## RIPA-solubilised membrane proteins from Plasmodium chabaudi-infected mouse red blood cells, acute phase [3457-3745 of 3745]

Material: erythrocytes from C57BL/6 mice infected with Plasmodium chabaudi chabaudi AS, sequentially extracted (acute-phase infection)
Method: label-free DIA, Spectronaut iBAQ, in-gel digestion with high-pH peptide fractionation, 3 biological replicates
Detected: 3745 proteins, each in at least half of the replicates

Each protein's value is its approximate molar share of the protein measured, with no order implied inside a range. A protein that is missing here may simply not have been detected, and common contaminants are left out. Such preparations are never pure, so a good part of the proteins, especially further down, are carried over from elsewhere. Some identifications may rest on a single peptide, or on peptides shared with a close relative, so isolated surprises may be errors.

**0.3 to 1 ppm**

| gene | protein name | organism |
| --- | --- | --- |
| Akap13 | A-kinase anchor protein 13 | Mus musculus |
| Arhgap45 | Rho GTPase-activating protein 45 | Mus musculus |
| Bzw1 | eIF5-mimic protein 2 | Mus musculus |
| Cep76 | Centrosomal protein of 76 kDa | Mus musculus |
| Clcn6 | H(+)/Cl(-) exchange transporter 6 | Mus musculus |
| Coq10b | Coenzyme Q-binding protein COQ10 homolog B, mitochondrial | Mus musculus |
| Dapk1 | Death-associated protein kinase 1 | Mus musculus |
| Dctn4 | Dynactin subunit 4 | Mus musculus |
| F8a1 | 40-kDa huntingtin-associated protein | Mus musculus |
| Fbxo30 | F-box only protein 30 | Mus musculus |
| Gak | Cyclin-G-associated kinase | Mus musculus |
| Galc | Galactocerebrosidase | Mus musculus |
| Golga4 | Golgin subfamily A member 4 | Mus musculus |
| Gpr180 | Integral membrane protein GPR180 | Mus musculus |
| Kcmf1 | E3 ubiquitin-protein ligase KCMF1 | Mus musculus |
| Kiaa0319l | Dyslexia-associated protein KIAA0319-like protein | Mus musculus |
| Kpna3 | Importin subunit alpha-4 | Mus musculus |
| Mdm1 | Nuclear protein MDM1 | Mus musculus |
| Metap1 | Methionine aminopeptidase 1 | Mus musculus |
| Nudcd1 | NudC domain-containing protein 1 | Mus musculus |
| Optn | Optineurin | Mus musculus |
| Parp14 | Protein mono-ADP-ribosyltransferase PARP14 | Mus musculus |
| PCHAS_0101600 | ATP-dependent RNA helicase MTR4, putative | Plasmodium chabaudi |
| PCHAS_0405000 | DNA-(apurinic or apyrimidinic site) lyase, putative | Plasmodium chabaudi |
| PCHAS_0412400 | conserved Plasmodium protein, unknown function | Plasmodium chabaudi |
| PCHAS_0622600 | conserved Plasmodium protein, unknown function | Plasmodium chabaudi |
| PCHAS_0720900 | conserved Plasmodium protein, unknown function | Plasmodium chabaudi |
| PCHAS_0801900 | conserved Plasmodium protein, unknown function | Plasmodium chabaudi |
| PCHAS_0811400 | helicase SKI2W, putative | Plasmodium chabaudi |
| PCHAS_0822100 | U4/U6 snRNA-associated-splicing factor, putative | Plasmodium chabaudi |
| PCHAS_0833200 | protein MAM3, putative | Plasmodium chabaudi |
| PCHAS_0835000 | conserved Plasmodium protein, unknown function | Plasmodium chabaudi |
| PCHAS_0929600 | ubiquitin-like protein, putative | Plasmodium chabaudi |
| PCHAS_0934800 | ribosomal protein L21, apicoplast, putative | Plasmodium chabaudi |
| PCHAS_1001300 | fam-a protein | Plasmodium chabaudi |
| PCHAS_1024000 | splicing factor 3B subunit 4, putative | Plasmodium chabaudi |
| PCHAS_1025100 | ATP-dependent RNA helicase DBP4, putative | Plasmodium chabaudi |
| PCHAS_1112500 | CPSF domain-containing protein, putative | Plasmodium chabaudi |
| PCHAS_1117700 | conserved protein, unknown function | Plasmodium chabaudi |
| PCHAS_1128900 | conserved protein, unknown function | Plasmodium chabaudi |
| PCHAS_1130400 | large subunit rRNA methyltransferase, putative | Plasmodium chabaudi |
| PCHAS_1135100 | exosome complex exonuclease RRP44, putative | Plasmodium chabaudi |
| PCHAS_1138700 | bifunctional polynucleotide phosphatase/kinase, putative | Plasmodium chabaudi |
| PCHAS_1303100 | fam-b protein | Plasmodium chabaudi |
| PCHAS_1306400 | Sad1/UNC domain-containing protein, putative | Plasmodium chabaudi |
| PCHAS_1321000 | RNA-binding protein, putative | Plasmodium chabaudi |
| PCHAS_1340900 | GTPase-activating protein, putative | Plasmodium chabaudi |
| PCHAS_1369900 | intron-binding protein aquarius, putative | Plasmodium chabaudi |
| PCHAS_1417300 | U4/U6.U5 tri-snRNP-associated protein 2, putative | Plasmodium chabaudi |
| PCHAS_1452200 | CCR4-NOT transcription complex subunit 4, putative | Plasmodium chabaudi |
| PCHAS_1455100 | pre-mRNA-splicing factor CWC22, putative | Plasmodium chabaudi |
| PCHAS_1466000 | DNA repair protein rhp16, putative | Plasmodium chabaudi |
| PCHAS_1467200 | fam-c protein | Plasmodium chabaudi |
| Pex12 | Peroxisome assembly protein 12 | Mus musculus |
| Poglut3 | Protein O-glucosyltransferase 3 | Mus musculus |
| Serpinc1 | Antithrombin-III | Mus musculus |
| Tmem67 | Meckelin | Mus musculus |
| Tmem94 | Transmembrane protein 94 | Mus musculus |
| Ubap2l | Ubiquitin-associated protein 2-like | Mus musculus |

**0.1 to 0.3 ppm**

| gene name | protein | organism |
| --- | --- | --- |
| Adck2 | Uncharacterized aarF domain-containing protein kinase 2 | Mus musculus |
| Apob | Apolipoprotein B-100 | Mus musculus |
| Asns | Asparagine synthetase [glutamine-hydrolyzing] | Mus musculus |
| Atp7a | Copper-transporting ATPase 1 | Mus musculus |
| Bckdha | 2-oxoisovalerate dehydrogenase subunit alpha, mitochondrial | Mus musculus |
| Cdk5rap1 | Mitochondrial tRNA methylthiotransferase CDK5RAP1 | Mus musculus |
| Cemip2 | Cell surface hyaluronidase | Mus musculus |
| Cnot1 | CCR4-NOT transcription complex subunit 1 | Mus musculus |
| Cog2 | Conserved oligomeric Golgi complex subunit 2 | Mus musculus |
| Crot | Peroxisomal carnitine O-octanoyltransferase | Mus musculus |
| Cul4a | Cullin-4A | Mus musculus |
| Dnajc28 | DnaJ homolog subfamily C member 28 | Mus musculus |
| Dync1h1 | Cytoplasmic dynein 1 heavy chain 1 | Mus musculus |
| Dync1i2 | Cytoplasmic dynein 1 intermediate chain 2 | Mus musculus |
| Dync1li1 | Cytoplasmic dynein 1 light intermediate chain 1 | Mus musculus |
| Ecpas | Proteasome adapter and scaffold protein ECM29 | Mus musculus |
| Eif2ak2 | Interferon-induced, double-stranded RNA-activated protein kinase | Mus musculus |
| Exoc4 | Exocyst complex component 4 | Mus musculus |
| FAM120A | Constitutive coactivator of PPAR-gamma-like protein 1 | Mus musculus |
| Fdps | Farnesyl pyrophosphate synthase | Mus musculus |
| Focad | Focadhesin | Mus musculus |
| Fyco1 | FYVE and coiled-coil domain-containing protein 1 | Mus musculus |
| Golph3 | Golgi phosphoprotein 3 | Mus musculus |
| Ipo4 | Importin-4 | Mus musculus |
| Kpna1 | Importin subunit alpha-5 | Mus musculus |
| Map2k3 | Dual specificity mitogen-activated protein kinase kinase 3 | Mus musculus |
| Mlst8 | Target of rapamycin complex subunit LST8 | Mus musculus |
| Mprip | Myosin phosphatase Rho-interacting protein | Mus musculus |
| Nbeal2 | Neurobeachin-like protein 2 | Mus musculus |
| Ncapd2 | Condensin complex subunit 1 | Mus musculus |
| Nccrp1 | F-box only protein 50 | Mus musculus |
| Ndst2 | Bifunctional heparan sulfate N-deacetylase/N-sulfotransferase 2 | Mus musculus |
| Nudt13 | NAD(P)H pyrophosphatase NUDT13, mitochondrial | Mus musculus |
| Numa1 | Nuclear mitotic apparatus protein 1 | Mus musculus |
| Nup54 | Nuclear pore complex protein Nup54 | Mus musculus |
| Oas2 | 2'-5'-oligoadenylate synthase 2 | Mus musculus |
| Palm | Paralemmin-1 | Mus musculus |
| PCHAS_0101900 | elongation factor G, putative | Plasmodium chabaudi |
| PCHAS_0102100 | SAC3 domain-containing protein, putative | Plasmodium chabaudi |
| PCHAS_0102900 | trophozoite exported protein 1, putative | Plasmodium chabaudi |
| PCHAS_0103500 | conserved Plasmodium protein, unknown function | Plasmodium chabaudi |
| PCHAS_0105400 | protein KIC1, putative | Plasmodium chabaudi |
| PCHAS_0105900 | conserved Plasmodium protein, unknown function | Plasmodium chabaudi |
| PCHAS_0108200 | nucleoporin NUP637, putative | Plasmodium chabaudi |
| PCHAS_0108600 | mitochondrial cardiolipin synthase, putative | Plasmodium chabaudi |
| PCHAS_0200200 | TatD-like deoxyribonuclease, putative | Plasmodium chabaudi |
| PCHAS_0206100 | FtsJ-like methyltransferase, putative | Plasmodium chabaudi |
| PCHAS_0208200 | conserved protein, unknown function | Plasmodium chabaudi |
| PCHAS_0307400 | conserved Plasmodium protein, unknown function | Plasmodium chabaudi |
| PCHAS_0309300 | conserved Plasmodium protein, unknown function | Plasmodium chabaudi |
| PCHAS_0311400 | conserved Plasmodium protein, unknown function | Plasmodium chabaudi |
| PCHAS_0311900 | arginyl-tRNA--protein transferase, putative | Plasmodium chabaudi |
| PCHAS_0410200 | phosphatidylinositol 3- and 4-kinase, putative | Plasmodium chabaudi |
| PCHAS_0411400 | major facilitator superfamily-related transporter, putative | Plasmodium chabaudi |
| PCHAS_0511300 | U3 small nucleolar ribonucleoprotein protein MPP10, putative | Plasmodium chabaudi |
| PCHAS_0514200 | pre-mRNA-splicing factor ATP-dependent RNA helicase PRP22, putative | Plasmodium chabaudi |
| PCHAS_0515500 | protein GEXP15, putative | Plasmodium chabaudi |
| PCHAS_0516000 | mRNA-decapping enzyme subunit 1, putative | Plasmodium chabaudi |
| PCHAS_0600800 | PIR protein | Plasmodium chabaudi |
| PCHAS_0607500 | pre-rRNA-processing protein ESF1, putative | Plasmodium chabaudi |
| PCHAS_0609500 | telomere repeat-binding zinc finger protein, putative | Plasmodium chabaudi |
| PCHAS_0612900 | conserved protein, unknown function | Plasmodium chabaudi |
| PCHAS_0701500 | fam-a protein | Plasmodium chabaudi |
| PCHAS_0709500 | conserved Plasmodium protein, unknown function | Plasmodium chabaudi |
| PCHAS_0710900 | AP2 domain transcription factor, putative | Plasmodium chabaudi |
| PCHAS_0711300 | protein KIC5, putative | Plasmodium chabaudi |
| PCHAS_0718300 | polyribonucleotide 5'-hydroxyl-kinase Clp1, putative | Plasmodium chabaudi |
| PCHAS_0722400 | histidine triad nucleotide-binding protein 1, putative | Plasmodium chabaudi |
| PCHAS_0725200 | conserved Plasmodium protein, unknown function | Plasmodium chabaudi |
| PCHAS_0731200 | lysophospholipase, putative | Plasmodium chabaudi |
| PCHAS_0802600 | HECT-type E3 ubiquitin ligase UT, putative | Plasmodium chabaudi |
| PCHAS_0803500 | inositol-phosphate phosphatase, putative | Plasmodium chabaudi |
| PCHAS_0809300 | translation initiation factor SUI1, putative | Plasmodium chabaudi |
| PCHAS_0822500 | conserved protein, unknown function | Plasmodium chabaudi |
| PCHAS_0825400 | heptatricopeptide repeat-containing protein, putative | Plasmodium chabaudi |
| PCHAS_0831600 | peptidyl-prolyl cis-trans isomerase, putative | Plasmodium chabaudi |
| PCHAS_0835200 | TFIIH basal transcription factor complex helicase XPD subunit, putative | Plasmodium chabaudi |
| PCHAS_0907700 | conserved Plasmodium protein, unknown function | Plasmodium chabaudi |
| PCHAS_0922500 | WD repeat-containing protein, putative | Plasmodium chabaudi |
| PCHAS_0931800 | conserved Plasmodium protein, unknown function | Plasmodium chabaudi |
| PCHAS_1007800 | methyltransferase, putative | Plasmodium chabaudi |
| PCHAS_1014300 | large subunit GTPase 1, putative | Plasmodium chabaudi |
| PCHAS_1016100 | rRNA (adenosine-2'-O-)-methyltransferase, putative | Plasmodium chabaudi |
| PCHAS_1018000 | conserved Plasmodium protein, unknown function | Plasmodium chabaudi |
| PCHAS_1024600 | conserved Plasmodium protein, unknown function | Plasmodium chabaudi |
| PCHAS_1026300 | NOT family protein, putative | Plasmodium chabaudi |
| PCHAS_1028000 | conserved Plasmodium protein, unknown function | Plasmodium chabaudi |
| PCHAS_1038400 | rRNA biogenesis protein RRP5, putative | Plasmodium chabaudi |
| PCHAS_1101300 | chromatin assembly factor 1 subunit A, putative | Plasmodium chabaudi |
| PCHAS_1101400 | conserved protein, unknown function | Plasmodium chabaudi |
| PCHAS_1109700 | PDCD2 domain-containing protein, putative | Plasmodium chabaudi |
| PCHAS_1110700 | RNA pseudouridylate synthase, putative | Plasmodium chabaudi |
| PCHAS_1113600 | aspartate--tRNA ligase, putative | Plasmodium chabaudi |
| PCHAS_1114200 | pre-mRNA-splicing factor CWC2, putative | Plasmodium chabaudi |
| PCHAS_1124300 | conserved Plasmodium protein, unknown function | Plasmodium chabaudi |
| PCHAS_1128600 | DNA polymerase epsilon catalytic subunit A, putative | Plasmodium chabaudi |
| PCHAS_1134800 | conserved Plasmodium protein, unknown function | Plasmodium chabaudi |
| PCHAS_1207000 | PHD finger protein PHD1, putative | Plasmodium chabaudi |
| PCHAS_1212200 | U3 small nucleolar RNA-associated protein 13, putative | Plasmodium chabaudi |
| PCHAS_1217100 | mRNA-capping enzyme subunit beta, putative | Plasmodium chabaudi |
| PCHAS_1220500 | Cg2 protein, putative | Plasmodium chabaudi |
| PCHAS_1222400 | conserved protein, unknown function | Plasmodium chabaudi |
| PCHAS_1227400 | DNA repair and recombination protein RAD54, putative | Plasmodium chabaudi |
| PCHAS_1231000 | zinc finger protein, putative | Plasmodium chabaudi |
| PCHAS_1239500 | conserved Plasmodium protein, unknown function | Plasmodium chabaudi |
| PCHAS_1241600 | conserved Plasmodium protein, unknown function | Plasmodium chabaudi |
| PCHAS_1244200 | apicoplast TIC22 protein, putative | Plasmodium chabaudi |
| PCHAS_1302500 | fam-a protein | Plasmodium chabaudi |
| PCHAS_1312200 | ATP-dependent RNA helicase MAK5, putative | Plasmodium chabaudi |
| PCHAS_1317500 | conserved Plasmodium protein, unknown function | Plasmodium chabaudi |
| PCHAS_1319100 | leucine-rich repeat protein | Plasmodium chabaudi |
| PCHAS_1321200 | conserved Plasmodium protein, unknown function | Plasmodium chabaudi |
| PCHAS_1325600 | zinc finger protein, putative | Plasmodium chabaudi |
| PCHAS_1329800 | conserved Plasmodium protein, unknown function | Plasmodium chabaudi |
| PCHAS_1330400 | fam-a protein | Plasmodium chabaudi |
| PCHAS_1332000 | YL1 nuclear protein, putative | Plasmodium chabaudi |
| PCHAS_1340000 | histone deacetylase, putative | Plasmodium chabaudi |
| PCHAS_1341300 | conserved Plasmodium protein, unknown function | Plasmodium chabaudi |
| PCHAS_1345100 | CRWN-like protein, putative | Plasmodium chabaudi |
| PCHAS_1355400 | mitochondrial intermediate peptidase, putative | Plasmodium chabaudi |
| PCHAS_1407500 | U3 small nucleolar RNA-associated protein 6, putative | Plasmodium chabaudi |
| PCHAS_1419700 | conserved Plasmodium protein, unknown function | Plasmodium chabaudi |
| PCHAS_1437300 | pre-mRNA-processing factor 17, putative | Plasmodium chabaudi |
| PCHAS_1442400 | small subunit rRNA processing factor, putative | Plasmodium chabaudi |
| PCHAS_1443600 | ataxin-3, putative | Plasmodium chabaudi |
| PCHAS_1446400 | conserved Plasmodium protein, unknown function | Plasmodium chabaudi |
| PCHAS_1450500 | asparagine/aspartate rich protein, putative | Plasmodium chabaudi |
| PCHAS_1450800 | sentrin-specific protease 1, putative | Plasmodium chabaudi |
| PCHAS_1450900 | conserved Plasmodium protein, unknown function | Plasmodium chabaudi |
| PCHAS_1457500 | ATP-dependent RNA helicase DBP9, putative | Plasmodium chabaudi |
| PCHAS_1461000 | conserved Plasmodium protein, unknown function | Plasmodium chabaudi |
| PCHAS_1465000 | THO complex subunit 2, putative | Plasmodium chabaudi |
| PCHAS_1467000 | conserved Plasmodium protein, unknown function | Plasmodium chabaudi |
| Pcnx3 | Pecanex-like protein 3 | Mus musculus |
| Pde3a | cGMP-inhibited 3',5'-cyclic phosphodiesterase 3A | Mus musculus |
| Pdlim5 | PDZ and LIM domain protein 5 | Mus musculus |
| Pfkp | ATP-dependent 6-phosphofructokinase, platelet type | Mus musculus |
| Prcp | Lysosomal Pro-X carboxypeptidase | Mus musculus |
| Ranbp2 | E3 SUMO-protein ligase RanBP2 | Mus musculus |
| Rgs12 | Regulator of G-protein signaling 12 | Mus musculus |
| Rtn4r | Reticulon-4 receptor | Mus musculus |
| Septin11 | Septin-11 | Mus musculus |
| Sgta | Small glutamine-rich tetratricopeptide repeat-containing protein alpha | Mus musculus |
| Smc4 | Structural maintenance of chromosomes protein 4 | Mus musculus |
| Tor3a | Torsin-3A | Mus musculus |
| Trip12 | E3 ubiquitin-protein ligase TRIP12 | Mus musculus |
| Trpm7 | Transient receptor potential cation channel subfamily M member 7 | Mus musculus |
| Ttc1 | Tetratricopeptide repeat protein 1 | Mus musculus |
| U2af2 | Splicing factor U2AF 65 kDa subunit | Mus musculus |
| Ubxn1 | UBX domain-containing protein 1 | Mus musculus |
| Usp18 | Ubl carboxyl-terminal hydrolase 18 | Mus musculus |
| Vrk3 | Serine/threonine-protein kinase VRK3 | Mus musculus |
| Was | Actin nucleation-promoting factor WAS | Mus musculus |
| Wdr44 | WD repeat-containing protein 44 | Mus musculus |

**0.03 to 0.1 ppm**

| gene | protein | organism |
| --- | --- | --- |
| Aak1 | AP2-associated protein kinase 1 | Mus musculus |
| Adar | Double-stranded RNA-specific adenosine deaminase | Mus musculus |
| Akr1b8 | Aldose reductase-related protein 2 | Mus musculus |
| Ankfy1 | Rabankyrin-5 | Mus musculus |
| Arhgap23 | Rho GTPase-activating protein 23 | Mus musculus |
| Cert1 | Ceramide transfer protein | Mus musculus |
| Cp | Ceruloplasmin | Mus musculus |
| Dhx29 | ATP-dependent RNA helicase DHX29 | Mus musculus |
| Dlg2 | Disks large homolog 2 | Mus musculus |
| Gemin5 | Gem-associated protein 5 | Mus musculus |
| Gle1 | mRNA export factor GLE1 | Mus musculus |
| Grap2 | GRB2-related adaptor protein 2 | Mus musculus |
| Hbs1l | HBS1-like protein | Mus musculus |
| Herc4 | Probable E3 ubiquitin-protein ligase HERC4 | Mus musculus |
| Igf2r | Cation-independent mannose-6-phosphate receptor | Mus musculus |
| Osbpl3 | Oxysterol-binding protein-related protein 3 | Mus musculus |
| Otud5 | OTU domain-containing protein 5 | Mus musculus |
| PCHAS_0112400 | AP-3 complex subunit beta, putative | Plasmodium chabaudi |
| PCHAS_0522200 | conserved Plasmodium protein, unknown function | Plasmodium chabaudi |
| PCHAS_0804700 | conserved Plasmodium protein, unknown function | Plasmodium chabaudi |
| PCHAS_0806800 | triosephosphate isomerase, putative | Plasmodium chabaudi |
| PCHAS_0817700 | conserved Plasmodium protein, unknown function | Plasmodium chabaudi |
| PCHAS_0822400 | conserved Plasmodium protein, unknown function | Plasmodium chabaudi |
| PCHAS_0825500 | thiamine pyrophosphokinase, putative | Plasmodium chabaudi |
| PCHAS_0900065 | erythrocyte membrane antigen 1 | Plasmodium chabaudi |
| PCHAS_0900800 | iron-sulfur cluster assembly protein SufD, putative | Plasmodium chabaudi |
| PCHAS_0901700 | conserved Plasmodium protein, unknown function | Plasmodium chabaudi |
| PCHAS_0928500 | structural maintenance of chromosomes protein 1, putative | Plasmodium chabaudi |
| PCHAS_0933700 | SPRY domain, putative | Plasmodium chabaudi |
| PCHAS_1003700 | protein transport protein Sec24B, putative | Plasmodium chabaudi |
| PCHAS_1023400 | pantothenate kinase 1, putative | Plasmodium chabaudi |
| PCHAS_1030700 | AAA family ATPase, putative | Plasmodium chabaudi |
| PCHAS_1033600 | conserved protein, unknown function | Plasmodium chabaudi |
| PCHAS_1034300 | WD repeat-containing protein, putative | Plasmodium chabaudi |
| PCHAS_1110500 | MORN repeat protein, putative | Plasmodium chabaudi |
| PCHAS_1120100 | conserved Plasmodium protein, unknown function | Plasmodium chabaudi |
| PCHAS_1141700 | conserved Plasmodium protein, unknown function | Plasmodium chabaudi |
| PCHAS_1222200 | 50S ribosomal protein L1, mitochondrial, putative | Plasmodium chabaudi |
| PCHAS_1223200 | AP-3 complex subunit delta, putative | Plasmodium chabaudi |
| PCHAS_1229400 | nucleolar protein 10, putative | Plasmodium chabaudi |
| PCHAS_1317400 | E3 ubiquitin-protein ligase ZNF598, putative | Plasmodium chabaudi |
| PCHAS_1324700 | large ribosomal subunit nuclear export factor, putative | Plasmodium chabaudi |
| PCHAS_1329100 | conserved Plasmodium protein, unknown function | Plasmodium chabaudi |
| PCHAS_1330500 | fam-a protein | Plasmodium chabaudi |
| PCHAS_1338800 | RNA 3'-terminal phosphate cyclase-like protein, putative | Plasmodium chabaudi |
| PCHAS_1349100 | conserved protein, unknown function | Plasmodium chabaudi |
| PCHAS_1352500 | ubiquitin activating enzyme, putative | Plasmodium chabaudi |
| PCHAS_1352900 | U3 small nucleolar RNA-associated protein 4, putative | Plasmodium chabaudi |
| PCHAS_1357600 | conserved Plasmodium protein, unknown function | Plasmodium chabaudi |
| PCHAS_1363900 | VPS13 domain-containing protein, putative | Plasmodium chabaudi |
| Pitpnm2 | Membrane-associated phosphatidylinositol transfer protein 2 | Mus musculus |
| Ptpn12 | Tyrosine-protein phosphatase non-receptor type 12 | Mus musculus |
| Rabep1 | Rab GTPase-binding effector protein 1 | Mus musculus |
| Rock2 | Rho-associated protein kinase 2 | Mus musculus |
| Slk | STE20-like serine/threonine-protein kinase | Mus musculus |
| Spag9 | C-Jun-amino-terminal kinase-interacting protein 4 | Mus musculus |
| Tnrc6b | Trinucleotide repeat-containing gene 6B protein | Mus musculus |
| Tut7 | Terminal uridylyltransferase 7 | Mus musculus |
| Xrn1 | 5'-3' exoribonuclease 1 | Mus musculus |
| Ythdc2 | 3'-5' RNA helicase YTHDC2 | Mus musculus |
| Zzef1 | Zinc finger ZZ-type and EF-hand domain-containing protein 1 | Mus musculus |

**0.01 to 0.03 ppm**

| gene name | name | matched species |
| --- | --- | --- |
| Dhx36 | ATP-dependent DNA/RNA helicase DHX36 | Mus musculus |
| Dop1b | Protein DOP1B | Mus musculus |
| Huwe1 | E3 ubiquitin-protein ligase HUWE1 | Mus musculus |
| Nisch | Nischarin | Mus musculus |
| Otud7b | OTU domain-containing protein 7B | Mus musculus |
| PCHAS_0108800 | protein KIC6, putative | Plasmodium chabaudi |
| PCHAS_0201600 | bromodomain protein 3, putative | Plasmodium chabaudi |
| PCHAS_0608400 | conserved Plasmodium protein, unknown function | Plasmodium chabaudi |
| PCHAS_0611800 | lysine-specific histone demethylase 1, putative | Plasmodium chabaudi |
| PCHAS_0905200 | AP2 domain transcription factor, putative | Plasmodium chabaudi |
| PCHAS_1224600 | conserved Plasmodium protein, unknown function | Plasmodium chabaudi |
| PCHAS_1228800 | AP2 domain transcription factor, putative | Plasmodium chabaudi |
| PCHAS_1418700 | structural maintenance of chromosomes protein 2, putative | Plasmodium chabaudi |
| PCHAS_1435800 | symplekin domain-containing protein, putative | Plasmodium chabaudi |

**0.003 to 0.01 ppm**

| gene | protein |
| --- | --- |
| PCHAS_1408800 | conserved Plasmodium protein, unknown function |